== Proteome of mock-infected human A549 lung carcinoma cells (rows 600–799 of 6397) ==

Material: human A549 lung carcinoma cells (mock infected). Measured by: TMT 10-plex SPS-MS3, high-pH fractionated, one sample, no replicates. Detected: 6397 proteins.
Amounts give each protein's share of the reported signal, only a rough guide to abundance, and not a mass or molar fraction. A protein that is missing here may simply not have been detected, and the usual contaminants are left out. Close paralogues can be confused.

{"gene": "EIF2S1", "share (ppm)": 370}
{"gene": "PIK3C2A", "share (ppm)": 370}
{"gene": "RAB11A", "share (ppm)": 360}
{"gene": "TMOD3", "share (ppm)": 360}
{"gene": "PLS1", "share (ppm)": 360}
{"gene": "C1QBP", "share (ppm)": 360}
{"gene": "GBF1", "share (ppm)": 360}
{"gene": "EML4", "share (ppm)": 360}
{"gene": "ETFB", "share (ppm)": 360}
{"gene": "VDAC3", "share (ppm)": 360}
{"gene": "RPL18A", "share (ppm)": 360}
{"gene": "SUPT5H", "share (ppm)": 360}
{"gene": "S100A10", "share (ppm)": 360}
{"gene": "PES1", "share (ppm)": 360}
{"gene": "DSG2", "share (ppm)": 360}
{"gene": "TCERG1", "share (ppm)": 360}
{"gene": "PLAA", "share (ppm)": 360}
{"gene": "STAT3", "share (ppm)": 360}
{"gene": "RAB7A", "share (ppm)": 360}
{"gene": "ZFR", "share (ppm)": 360}
{"gene": "EPHA2", "share (ppm)": 360}
{"gene": "RPL13", "share (ppm)": 360}
{"gene": "DRG1", "share (ppm)": 360}
{"gene": "NIFK", "share (ppm)": 360}
{"gene": "ALCAM", "share (ppm)": 360}
{"gene": "MAT2A", "share (ppm)": 360}
{"gene": "SDHA", "share (ppm)": 350}
{"gene": "GLS", "share (ppm)": 350}
{"gene": "EPB41L2", "share (ppm)": 350}
{"gene": "TXNDC5", "share (ppm)": 350}
{"gene": "ACO1", "share (ppm)": 350}
{"gene": "KDM3B", "share (ppm)": 350}
{"gene": "AGPS", "share (ppm)": 350}
{"gene": "RPS6KA3", "share (ppm)": 350}
{"gene": "HSD17B4", "share (ppm)": 350}
{"gene": "EIF3D", "share (ppm)": 350}
{"gene": "RCN1", "share (ppm)": 350}
{"gene": "SQOR", "share (ppm)": 350}
{"gene": "ILF2", "share (ppm)": 350}
{"gene": "ANXA3", "share (ppm)": 350}
{"gene": "GLOD4", "share (ppm)": 350}
{"gene": "ARFGEF1", "share (ppm)": 350}
{"gene": "ARF4", "share (ppm)": 350}
{"gene": "PPM1G", "share (ppm)": 350}
{"gene": "DYNC1LI1", "share (ppm)": 350}
{"gene": "RPL12", "share (ppm)": 350}
{"gene": "HSPB1", "share (ppm)": 350}
{"gene": "PAPOLA", "share (ppm)": 350}
{"gene": "GDI1", "share (ppm)": 350}
{"gene": "EXOSC10", "share (ppm)": 350}
{"gene": "SEC23IP", "share (ppm)": 350}
{"gene": "HSD17B10", "share (ppm)": 350}
{"gene": "NIT2", "share (ppm)": 350}
{"gene": "PABPC4", "share (ppm)": 350}
{"gene": "PCK2", "share (ppm)": 350}
{"gene": "RPN2", "share (ppm)": 350}
{"gene": "AP3B1", "share (ppm)": 340}
{"gene": "RPS15A", "share (ppm)": 340}
{"gene": "FKBP3", "share (ppm)": 340}
{"gene": "MAGED2", "share (ppm)": 340}
{"gene": "LETM1", "share (ppm)": 340}
{"gene": "RPS7", "share (ppm)": 340}
{"gene": "PLIN3", "share (ppm)": 340}
{"gene": "CBX3", "share (ppm)": 340}
{"gene": "RPL11", "share (ppm)": 340}
{"gene": "NOC3L", "share (ppm)": 340}
{"gene": "ATRX", "share (ppm)": 340}
{"gene": "PDAP1", "share (ppm)": 340}
{"gene": "SYMPK", "share (ppm)": 340}
{"gene": "PIR", "share (ppm)": 340}
{"gene": "MTHFD1L", "share (ppm)": 340}
{"gene": "ERP29", "share (ppm)": 340}
{"gene": "UTP20", "share (ppm)": 340}
{"gene": "PNP", "share (ppm)": 340}
{"gene": "RBMX", "share (ppm)": 340}
{"gene": "HMGCS1", "share (ppm)": 340}
{"gene": "WASHC2C", "share (ppm)": 340}
{"gene": "CUL1", "share (ppm)": 340}
{"gene": "NPLOC4", "share (ppm)": 340}
{"gene": "SCP2", "share (ppm)": 340}
{"gene": "ANKFY1", "share (ppm)": 340}
{"gene": "SMARCC1", "share (ppm)": 340}
{"gene": "API5", "share (ppm)": 340}
{"gene": "SEC24C", "share (ppm)": 340}
{"gene": "WNK1", "share (ppm)": 340}
{"gene": "CTSD", "share (ppm)": 340}
{"gene": "RPL27", "share (ppm)": 340}
{"gene": "DDX42", "share (ppm)": 340}
{"gene": "LIG3", "share (ppm)": 340}
{"gene": "SEPTIN2", "share (ppm)": 340}
{"gene": "CNDP2", "share (ppm)": 340}
{"gene": "CSNK2A1", "share (ppm)": 330}
{"gene": "HMGA1", "share (ppm)": 330}
{"gene": "ELAC2", "share (ppm)": 330}
{"gene": "OSBP", "share (ppm)": 330}
{"gene": "FANCI", "share (ppm)": 330}
{"gene": "FABP5", "share (ppm)": 330}
{"gene": "MAPRE1", "share (ppm)": 330}
{"gene": "GRPEL1", "share (ppm)": 330}
{"gene": "TAF15", "share (ppm)": 330}
{"gene": "UBAP2L", "share (ppm)": 330}
{"gene": "DNAJC7", "share (ppm)": 330}
{"gene": "TRIM16", "share (ppm)": 330}
{"gene": "DDX39B", "share (ppm)": 330}
{"gene": "RRM2", "share (ppm)": 330}
{"gene": "MIA3", "share (ppm)": 330}
{"gene": "COX5B", "share (ppm)": 330}
{"gene": "PITPNB", "share (ppm)": 330}
{"gene": "TRIM25", "share (ppm)": 330}
{"gene": "GIGYF2", "share (ppm)": 330}
{"gene": "CIT", "share (ppm)": 330}
{"gene": "SOD1", "share (ppm)": 330}
{"gene": "PTGES3", "share (ppm)": 330}
{"gene": "ACADVL", "share (ppm)": 330}
{"gene": "RBM25", "share (ppm)": 330}
{"gene": "CSRP1", "share (ppm)": 330}
{"gene": "ADH5", "share (ppm)": 330}
{"gene": "NCAPH", "share (ppm)": 330}
{"gene": "CEBPZ", "share (ppm)": 330}
{"gene": "DCTN2", "share (ppm)": 330}
{"gene": "ITGB5", "share (ppm)": 320}
{"gene": "GCC2", "share (ppm)": 320}
{"gene": "EHD2", "share (ppm)": 320}
{"gene": "DHX30", "share (ppm)": 320}
{"gene": "GFM1", "share (ppm)": 320}
{"gene": "NSFL1C", "share (ppm)": 320}
{"gene": "POP1", "share (ppm)": 320}
{"gene": "GALNT2", "share (ppm)": 320}
{"gene": "PREP", "share (ppm)": 320}
{"gene": "PSMA3", "share (ppm)": 320}
{"gene": "SH3KBP1", "share (ppm)": 320}
{"gene": "BZW2", "share (ppm)": 320}
{"gene": "PPID", "share (ppm)": 320}
{"gene": "RBM14", "share (ppm)": 320}
{"gene": "IPO9", "share (ppm)": 320}
{"gene": "NR3C1", "share (ppm)": 320}
{"gene": "RPL9", "share (ppm)": 320}
{"gene": "HMGB3", "share (ppm)": 320}
{"gene": "UQCRC2", "share (ppm)": 320}
{"gene": "PSMA5", "share (ppm)": 320}
{"gene": "EMC1", "share (ppm)": 320}
{"gene": "MYO5A", "share (ppm)": 320}
{"gene": "NUP153", "share (ppm)": 320}
{"gene": "UPF1", "share (ppm)": 320}
{"gene": "PLOD2", "share (ppm)": 320}
{"gene": "SCRIB", "share (ppm)": 320}
{"gene": "CDC5L", "share (ppm)": 320}
{"gene": "LRRC47", "share (ppm)": 320}
{"gene": "TMSB10", "share (ppm)": 320}
{"gene": "PLXNB2", "share (ppm)": 320}
{"gene": "ATP6V1A", "share (ppm)": 320}
{"gene": "BLVRA", "share (ppm)": 320}
{"gene": "SUGT1", "share (ppm)": 320}
{"gene": "SLC1A5", "share (ppm)": 320}
{"gene": "AHSA1", "share (ppm)": 320}
{"gene": "IK", "share (ppm)": 320}
{"gene": "SRC", "share (ppm)": 310}
{"gene": "PSME4", "share (ppm)": 310}
{"gene": "U2SURP", "share (ppm)": 310}
{"gene": "PDHB", "share (ppm)": 310}
{"gene": "RPLP1", "share (ppm)": 310}
{"gene": "ALDH18A1", "share (ppm)": 310}
{"gene": "ME1", "share (ppm)": 310}
{"gene": "PAFAH1B1", "share (ppm)": 310}
{"gene": "SMARCA5", "share (ppm)": 310}
{"gene": "NIBAN2", "share (ppm)": 310}
{"gene": "CYCS", "share (ppm)": 310}
{"gene": "DDX19A", "share (ppm)": 310}
{"gene": "EIF3F", "share (ppm)": 310}
{"gene": "RBM12", "share (ppm)": 310}
{"gene": "UBR5", "share (ppm)": 310}
{"gene": "CEMIP2", "share (ppm)": 310}
{"gene": "DIS3", "share (ppm)": 310}
{"gene": "CRYZ", "share (ppm)": 310}
{"gene": "USP8", "share (ppm)": 310}
{"gene": "SCRN1", "share (ppm)": 310}
{"gene": "PNPT1", "share (ppm)": 310}
{"gene": "RNF20", "share (ppm)": 310}
{"gene": "UBE2N", "share (ppm)": 310}
{"gene": "ADSL", "share (ppm)": 310}
{"gene": "NUFIP2", "share (ppm)": 310}
{"gene": "THOC2", "share (ppm)": 310}
{"gene": "RAB2A", "share (ppm)": 310}
{"gene": "USP10", "share (ppm)": 310}
{"gene": "SEC16A", "share (ppm)": 310}
{"gene": "U2AF2", "share (ppm)": 310}
{"gene": "CPNE3", "share (ppm)": 310}
{"gene": "PEBP1", "share (ppm)": 310}
{"gene": "MISP", "share (ppm)": 310}
{"gene": "ACOT9", "share (ppm)": 310}
{"gene": "SUPT6H", "share (ppm)": 310}
{"gene": "SIPA1L3", "share (ppm)": 310}
{"gene": "HNRNPDL", "share (ppm)": 310}
{"gene": "CLPX", "share (ppm)": 310}
{"gene": "RPL8", "share (ppm)": 310}
{"gene": "GCLM", "share (ppm)": 310}
{"gene": "ANXA7", "share (ppm)": 300}
{"gene": "PHGDH", "share (ppm)": 300}
{"gene": "DNAJC13", "share (ppm)": 300}
{"gene": "TMPO", "share (ppm)": 300}